## PRPSAP1 – Phosphoribosyl pyrophosphate synthetase associated protein 1, Sus scrofa

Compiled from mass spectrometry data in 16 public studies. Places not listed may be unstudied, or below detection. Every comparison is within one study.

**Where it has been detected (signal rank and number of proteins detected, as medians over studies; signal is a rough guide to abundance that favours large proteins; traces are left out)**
• cerebral cortex	rank 1100 of 4600 (1 study)
• caudate nucleus	rank 1200 of 5100 (1 study)
• pancreatic ductal organoids	rank 2100 of 8300 (1 study)
• granulosa cells	rank 1500 of 3700 (2 studies, 810 to 2100)
• IPEC-J2 cells	rank 1200 of 2000 (1 study)
• pancreas	rank 2200 of 6500 (2 studies, 2000 to 2300)
• pituitary gland	rank 2300 of 6400 (1 study)
• IPEC-J2 cells (Sus scrofa with Salmonella enterica)	rank 1300 of 2100 (1 study)
• left ventricle	rank 2200 of 5000 (1 study)
• left atrium	rank 2300 of 5200 (1 study)
• right ventricle	rank 2300 of 5000 (1 study)
• right atrium	rank 2500 of 5200 (1 study)
• lung	rank 2900 of 6100 (1 study)
• skeletal muscle	rank 2100 of 3000 (1 study)
• liver	rank 2800 of 5600 (1 study)
• lung lower lobe	rank 2200 of 3200 (1 study)
• kidney	rank 2200 of 3300 (1 study)
• lung	rank 2800 of 4600 (1 study)
• longissimus dorsi muscle	rank 3300 of 5100 (1 study)